Syntabulin (Sybu) in Rattus norvegicus [A0A8I6A508]

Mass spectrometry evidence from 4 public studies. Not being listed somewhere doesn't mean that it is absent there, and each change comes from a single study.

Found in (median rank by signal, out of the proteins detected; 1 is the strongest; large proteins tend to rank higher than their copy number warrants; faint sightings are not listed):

• prostate [#1800 of 3900 (1 study)]
• cerebral cortex [#2200 of 3900 (1 study)]
• frontal cortex [#3800 of 6700 (1 study)]

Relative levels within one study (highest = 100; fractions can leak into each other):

• fractions of INS-1E cells: nucleus 100, membranes 13, whole 7

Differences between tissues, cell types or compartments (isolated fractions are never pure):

• Rattus norvegicus INS-1E cells | nucleus vs total lysate | 14-fold higher (n=3)